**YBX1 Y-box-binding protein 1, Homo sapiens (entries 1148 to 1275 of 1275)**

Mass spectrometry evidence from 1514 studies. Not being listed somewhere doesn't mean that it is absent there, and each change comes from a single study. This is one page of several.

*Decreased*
• human induced pluripotent stem cells differentiated into keratinocytes in culture; day 17 of differentiation vs day 0: 3× (n=5)
• human KOLF2.1J iPSCs differentiated into neurons in culture; day 3 of neuronal differentiation vs undifferentiated iPSCs: 1.5× (n=5)
• human KOLF2.1J iPSCs differentiated into neurons in culture; day 7 of neuronal differentiation vs undifferentiated iPSCs: 2.5× (n=5)
• human KOLF2.1J iPSCs differentiated into neurons in culture; day 10 of neuronal differentiation vs undifferentiated iPSCs: 2.4× (n=5)
• human KOLF2.1J iPSCs differentiated into neurons in culture; day 14 of neuronal differentiation vs undifferentiated iPSCs: 2.6× (n=5); this study has 2 more such comparisons
• human NGN3-inducible iPSC-derived neurons (NGN3m line) differentiated in culture; day 5 vs day 0 of doxycycline-induced NGN3 differentiation: 2.1× (n=3)
• human NGN3-inducible iPSC-derived neurons (NGN3m line) differentiated in culture; day 5 vs day 3 of doxycycline-induced NGN3 differentiation: 1.6× (n=3)
• human Ff-I01 iPSCs differentiated into hepatocyte-like cells in 2D culture; day 7 of differentiation vs day 0 iPSCs: 2.4× (n=3)
• human Ff-I01 iPSCs differentiated into hepatocyte-like cells in 2D culture; day 9 of differentiation vs day 0 iPSCs: 2× (n=3)
• human Ff-I01 iPSCs differentiated into hepatocyte-like cells in 2D culture; day 11 of differentiation vs day 0 iPSCs: 1.8× (n=3)
• human Ff-I01 iPSCs differentiated into hepatocyte-like cells in 2D culture; day 13 of differentiation vs day 0 iPSCs: 1.9× (n=3); this study has 2 more such comparisons
• immortalized human KM155C25 skeletal muscle satellite cells; differentiation day 1 (24 h) vs proliferating myoblasts (day -1): 1.4× (n=3)
• immortalized human KM155C25 skeletal muscle satellite cells; differentiation day 2 (48 h) vs proliferating myoblasts (day -1): 1.5× (n=3)
• immortalized human KM155C25 skeletal muscle satellite cells; differentiation day 3 (72 h) vs proliferating myoblasts (day -1): 2× (n=3)
• immortalized human KM155C25 skeletal muscle satellite cells; differentiation day 4 (96 h) vs proliferating myoblasts (day -1): 1.9× (n=3)
• human LUHMES cells differentiated towards neurons in culture; day 15 of differentiation vs day 0, wild type: 1.9× (n=3)
• human MCF7 breast cancer cells; STARD7 shRNA knockdown vs control shRNA: 1.7× (n=3)
• human MDA-MB-231 breast cancer cells; palbociclib (7 days) vs DMSO, in serum-containing medium: 1.6× (n=2)
• human MDA-MB-231 breast cancer cells; palbociclib (7 days) vs DMSO, serum-free medium for the last 24 h: 1.6× (n=3)
• human MDA-MB-231 breast cancer cells; actinomycin D (18 h) vs untreated: 1.8× (n=5)
• human MOLM-14 acute myeloid leukemia cells; 100 nM crenolanib vs DMSO control: 1.5× (n=3)
• human MOLM-14 acute myeloid leukemia cells; crenolanib plus HPI-1 combination vs DMSO control: 1.4× (n=3)
• extracellular vesicles secreted by human MOLM-14 acute myeloid leukemia cells; 100 nM crenolanib vs DMSO control: 1.3× (n=3)
• extracellular vesicles secreted by human MOLM-14 acute myeloid leukemia cells; 10 nM crenolanib plus 50 nM HPI-1 vs DMSO control: 1.4× (n=3)
• 3D neural stem cell spheroids derived from human SBAD2 iPSCs by neural induction vs human SBAD2 induced pluripotent stem cells; day 21 neural stem cells vs day 0 iPSCs: 1.6× (n=5)
• human PaTu-8902 pancreatic cancer cells; 500 nM brequinar (7 days) vs DMSO: 1.3× (n=3)
• human PaTu-8902 pancreatic cancer cells; 5 uM brequinar (7 days) vs DMSO: 1.7× (n=3)
• human PaTu-8988T pancreatic cancer cells; 5 uM brequinar (24 h) vs DMSO: 1.6× (n=3)
• human erythrocytes isolated from peripheral blood vs human circulating reticulocytes isolated from peripheral blood; erythrocytes vs circulating reticulocytes: 13× (n=4)
• human ReNcell neural stem cells differentiated into neurons; day 3 vs day 0 of neuronal induction, 2D culture: 1.8× (n=2)
• human ReNcell neural stem cells differentiated into neurons; day 8 vs day 0 of neuronal induction, 2D culture: 2× (n=2)
• human ReNcell neural stem cells differentiated into neurons; day 18 vs day 0 of neuronal induction, 2D culture: 2.2× (n=2)
• human ReNcell neural stem cells differentiated into neurons; day 3 vs day 0 of neuronal induction, 3D culture: 1.6× (n=2); this study has 2 more such comparisons
• full-thickness skin biopsies from leg wounds of healthy older adults; 2 days after wounding vs 1 day after wounding: 1.4× (n=14)
• sonicate fluid from arthroplasty components removed at revision surgery from people; periprosthetic joint infection vs non-infectious arthroplasty failure: 2.7× (n=24)
• human SU-DHL-6 diffuse large B cell lymphoma cells; DOT1L inhibitor plus EZH2 inhibitor vs DMSO: 1.5× (n=4)
• patient-derived SU-DIPGXIII diffuse midline glioma cells; FB23-2 (8 µM, 24 h) vs DMSO: 1.6× (n=3)
• culture supernatant of human THP-1 cells; TNF plus cycloheximide (24 h) vs before treatment: 2.2× (n=4)
• human WI-38 fibroblast cells; aging vs control: 1.9×

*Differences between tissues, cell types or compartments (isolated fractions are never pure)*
• Homo sapiens A549 cells; late vs early endosomes, infected without amphotericin B: 1.8× lower (n=3)
• guanidine-HCl extracts of thoracic aortic aneurysm tissue from patients; anion exchange late peak vs protein extract: quantified only in Protein extract (n=4)
• Homo sapiens ascites; EV-rich SEC fraction vs bulk protein SEC fraction: 3.7× higher (n=12)
• Homo sapiens cultured cells; nucleus vs cytoplasm in mock-infected cells: 1.7× higher (n=4)
• Homo sapiens; cultured fibroblasts vs cultured keratinocytes: 2.7× lower (n=5)
• conditioned medium of human DiFi colorectal cancer cells; exomeres vs extracellular vesicle pellet, 2D culture: 3.6× higher (n=3)
• formalin-fixed paraffin-embedded mid-gestation human fetal brain tissue (14-16 gestational weeks); dorsal subventricular zone vs cerebral cortex: 2× lower (n=6)
• laser-capture microdissected formalin-fixed lung tissue from humans; fibroblastic foci vs IPF alveoli: 1.8× higher (n=12)
• Homo sapiens foreskin fibroblasts; nuclear vs cytoplasmic fraction, mock-infected: 2.2× higher (n=3)
• Homo sapiens plasma membrane; HBMEC/ciB vs hCMEC/D3 plasma membrane: 1.5× higher (n=3)
• Homo sapiens hCMEC/D3 cells; plasma membrane vs crude membrane in hCMEC/D3 cells: 1.6× lower (n=3)
• human HEK293T cells expressing cleavable epitope-tagged REEP5; microsomes vs cell lysate: 5× higher (n=3)
• human HEK293T cells expressing cleavable epitope-tagged SEC61b; microsomes vs cell lysate: 5.6× higher (n=3)
• Homo sapiens; HT-29 cells vs iPSCs: 1.9× lower (n=3)
• Homo sapiens; hiPS cells vs HEK293 cells, both carrying inducible KRAB-dCas9: 1.7× higher (n=3)
• extracellular vesicles from conditioned medium of human Jurkat cells; 30,000 g pellet vs 10,000 g pellet: 1.8× lower (n=3)
• Homo sapiens; KURAMOCHI vs OVSAHO cells: 1.7× lower (n=6)
• Homo sapiens; KURAMOCHI vs CAOV3 cells: 1.6× lower (n=6)
• Homo sapiens; low-density vs normal-density neutrophils, both from G-CSF-treated donors: 2.8× higher (n=6)
• extracellular vesicles from human MDA-MB-231 breast cancer cells; MoVes vs small EVs: 4.7× lower (n=3)
• Homo sapiens; monocytes vs CD8+ T cells: 1.8× higher (n=4)
• serum-free conditioned medium of human MRC5 lung fibroblasts; extracellular vesicle fraction vs soluble factor fraction: 2.2× lower (n=5)
• Homo sapiens; hSYN1::dTomato+ neurons vs SOX2::EGFP+ progenitors at day 60: 1.3× higher (n=3)
• Homo sapiens; hSYN1::dTomato+ neurons vs SOX2::EGFP+ progenitors at day 90: 1.4× higher (n=3)
• Homo sapiens; islets vs exocrine tissue, non-pregnant: 2.7× lower (n=6)
• Homo sapiens; RKO cells vs iPSCs: 2.5× higher (n=3)
• formalin-fixed paraffin-embedded mid-gestation human fetal brain tissue (14-16 gestational weeks); spinal cord vs cerebral cortex: 2.1× lower (n=6)
• human SW480 colorectal cancer cells; small extracellular vesicles vs cell lysate: 43× lower (n=3)
• human SW480 colorectal cancer cells; large extracellular vesicles vs cell lysate: 8.4× lower (n=3)
• human SW480 colorectal cancer cells; small membrane-bound remnants vs cell lysate: 7.8× lower (n=3)
• human SW620 colorectal cancer cells; small extracellular vesicles vs cell lysate: 26× lower (n=3)
• human SW620 colorectal cancer cells; large extracellular vesicles vs cell lysate: 7.1× lower (n=3)
• human SW620 colorectal cancer cells; small membrane-bound remnants vs cell lysate: 6.8× lower (n=3)
• Homo sapiens trophectoderm stem cells; extracellular vesicles vs whole cell lysate: 4.2× lower (n=6)

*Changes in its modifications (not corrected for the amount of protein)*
• K264 acetylation (P67809): human HAP1 cells; HDAC3 knockout with catalytically inactive HDAC3 vs wild type: 1.6× lower (n=3)
• K304 ubiquitination (GlyGly-Lys) (P67809): human A549-ACE2 cells; SARS-CoV-2 infection (24 h) vs mock: 1.9× lower (n=4)
• K64 acetylation (P67809): human HAP1 cells; HDAC3 knockout with catalytically inactive HDAC3 vs wild type: 1.5× lower (n=3)
• S102 phosphorylation (P67809): human BL-2 Burkitt lymphoma cells; 30 min anti-IgM stimulation vs unstimulated, both with DMSO solvent: 2.9× higher (n=2)
• S102 phosphorylation (P67809): human DLD-1 cells; 10% serum (10 min) vs untreated: 45× higher (n=4)
• S102 phosphorylation (P67809): human MCF7 breast cancer cells; EGF 5 nM (10 min) vs unstimulated in parental cells: 6.5× higher (n=3)
• S102 phosphorylation (P67809): human MCF7 breast cancer cells; EGF 5 nM (10 min) vs unstimulated in TAMR cells: 5× higher (n=3)
• S102 phosphorylation (P67809): human RPE-1 retinal pigment epithelial cells; kinase-dead DYRK1A(K188R)-SFB vs wild-type DYRK1A-SFB overexpression: 1.4× higher (n=4)
• S165 phosphorylation (P67809): human BE(2)-C MYCN-amplified neuroblastoma cells; vincristine vs untreated: 2× lower (n=3)
• S165 phosphorylation (P67809): human NCI-H358 lung cancer cells; MRTX1257 (24 h) vs DMSO: 1.5× lower (n=4)
• S165 phosphorylation (P67809): human NCI-H358 lung cancer cells; MRTX1257 (72 h) vs DMSO: 1.8× lower (n=4)
• S165 phosphorylation (P67809): human HMEC-1 microvascular endothelial cells; calcium ionophore-derived EVs (30 min) vs PBS: 2.1× higher (n=3)
• S165 phosphorylation (P67809): human Jurkat T cells; activation for 6 h vs unstimulated: 3.8× lower (n=3)
• S165 phosphorylation (P67809): human Jurkat T cells; activation for 18 h vs unstimulated: 1.9× lower (n=3)
• S165 phosphorylation (P67809): human MIA PaCa-2 pancreatic cancer cells; MRTX1257 (24 h) vs DMSO: 1.3× lower (n=4)
• S165 phosphorylation (P67809): differentiated human SGBS adipocytes at day 12 vs human SGBS preadipocytes; differentiated adipocytes (solvent) vs preadipocytes: 1.6× lower (n=4)
• S165 phosphorylation (P67809): human SW837 colorectal cancer cells; MRTX1257 (24 h) vs DMSO: 1.3× lower (n=4)
• S165 phosphorylation (P67809): human SW837 colorectal cancer cells; MRTX1257 (72 h) vs DMSO: 1.5× lower (n=4)
• S165 phosphorylation (P67809): CMAS knockout THP-1 macrophages stimulated with LPS; lipid-tethered Siglec-9 glycopolypeptide vs vehicle, both with LPS for 5 min: 1.4× lower (n=3)
• S167 phosphorylation (P67809): human SW837 colorectal cancer cells; MRTX1257 (24 h) vs DMSO: 1.3× lower (n=4)
• S167 phosphorylation (P67809): human SW837 colorectal cancer cells; MRTX1257 (72 h) vs DMSO: 1.5× lower (n=4)
• S174 phosphorylation (P67809): human A549-ACE2 cells; SARS-CoV-2 infection (24 h) vs mock: 1.6× lower (n=3)
• S174 phosphorylation (P67809): human HepG2 cells; 10% serum (10 min) vs untreated: 10× lower (n=4)
• S174 phosphorylation (P67809): human Jurkat T cells; activation for 6 h vs unstimulated: 3× lower (n=3)
• S174 phosphorylation (P67809): human MIA PaCa-2 pancreatic cancer cells; MRTX1257 (24 h) vs DMSO: 1.3× higher (n=4)
• S174 phosphorylation (P67809): differentiated human SGBS adipocytes at day 12 vs human SGBS preadipocytes; differentiated adipocytes (solvent) vs preadipocytes: 1.8× lower (n=4)
• S174 phosphorylation (P67809): CMAS knockout THP-1 macrophages stimulated with LPS; lipid-tethered Siglec-9 glycopolypeptide vs vehicle, both with LPS for 5 min: 1.3× lower (n=3)
• S176 phosphorylation (P67809): human A549 cells; HBSS starvation (1 h) vs fed DMEM: 1.5× lower (n=6)
• S176 phosphorylation (P67809): human NCI-H358 lung cancer cells; MRTX1257 (72 h) vs DMSO: 1.9× lower (n=4)
• S176 phosphorylation (P67809): human HaCaT cells; 10% serum (10 min) vs untreated: 7.7× lower (n=4)
• S176 phosphorylation (P67809): human HMEC-1 microvascular endothelial cells; calcium ionophore-derived EVs (30 min) vs PBS: 2.7× higher (n=3)
• S176 phosphorylation (P67809): human Jurkat T cells; activation for 6 h vs unstimulated: 2.3× lower (n=3)
• S176 phosphorylation (P67809): human Jurkat T cells; activation for 18 h vs unstimulated: 1.6× lower (n=3)
• S176 phosphorylation (P67809): human OVCAR5 ovarian cancer cells; cisplatin for 24 h vs untreated, V5-CT45 cells: 2.5× higher (n=4)
• S176 phosphorylation (P67809): human retinal pigment epithelial cells; USP7 inhibitor (4 h) vs untreated: 1.3× lower (n=2)
• S176 phosphorylation (P67809): differentiated human SGBS adipocytes at day 12 vs human SGBS preadipocytes; differentiated adipocytes (solvent) vs preadipocytes: 1.6× lower (n=4)
• S176 phosphorylation (P67809): human T24 bladder cancer cells; hypoxia and glucose deprivation vs normoxia and glucose-replete: 1.7× higher (n=3)
• S2 and/or S3 phosphorylation (P67809): human OVCAR5 ovarian cancer cells; cisplatin for 24 h vs untreated, V5 control cells: 2.2× lower (n=4)
• S209 phosphorylation (P67809): human cardiac myocytes (HCM) in culture; 10% serum (10 min) vs untreated: 2.6× higher (n=4)
• S209 phosphorylation (P67809): human HCT116 cells; Salmonella infection (30 min) vs uninfected: 2.1× higher (n=3)
• S209 phosphorylation (P67809): human HCT116 cells; Salmonella infection for 2 h vs 30 min: 2.6× lower (n=3)
• S209 phosphorylation (P67809): human foreskin fibroblast HFF-1 cells; monkeypox virus infection (24 h) vs mock: 5.6× higher (n=5)
• S209 phosphorylation (P67809): human PANC-1 pancreatic carcinoma cells; vvDD-IL2 vaccinia virus infection vs mock: 1.7× higher (n=4)
• S209 phosphorylation (P67809): human retinal pigment epithelial cells; okadaic acid vs untreated: 1.7× higher (n=3)
• S209 phosphorylation (P67809): differentiated human SGBS adipocytes at day 12 vs human SGBS preadipocytes; differentiated adipocytes (solvent) vs preadipocytes: 1.8× lower (n=4)
• S209 phosphorylation (P67809): human SW-480 colorectal adenocarcinoma cells; LB-100 (4 µM, 12 h) vs untreated: 6.1× higher (n=4)
• S209 phosphorylation (P67809): CMAS knockout THP-1 macrophages stimulated with LPS; lipid-tethered Siglec-9 glycopolypeptide vs vehicle, both with LPS for 5 min: 1.5× higher (n=3)
• S314 phosphorylation (P67809): human 59M ovarian cancer cells; CT45 siRNA vs control siRNA, untreated: 1.8× lower (n=4)
• S314 phosphorylation (P67809): human retinal pigment epithelial cells; okadaic acid vs untreated: 1.5× lower (n=3)
• S314 phosphorylation (P67809): human RPE-1 retinal pigment epithelial cells; DYRK1A(WT)-SFB overexpression vs parental: 1.3× higher (n=4)
• S314 phosphorylation (P67809): human RPE-1 retinal pigment epithelial cells; kinase-dead DYRK1A(K188R)-SFB vs wild-type DYRK1A-SFB overexpression: 1.3× lower (n=4)
• S36 phosphorylation (P67809): human foreskin fibroblast HFF-1 cells; monkeypox virus infection (12 h) vs mock: 2.9× higher (n=5)
• T108 phosphorylation (P67809): human BL-2 Burkitt lymphoma cells; 30 min anti-IgM stimulation vs unstimulated, both with DMSO solvent: 2.5× higher (n=2)
• T271 phosphorylation (P67809): human foreskin fibroblast HFF-1 cells; monkeypox virus infection (24 h) vs mock: quantified only in MPXV 24 h (n=5)
• T271 phosphorylation (P67809): human PANC-1 pancreatic carcinoma cells; vvDD-IL2 vaccinia virus infection vs mock: 3.7× higher (n=4)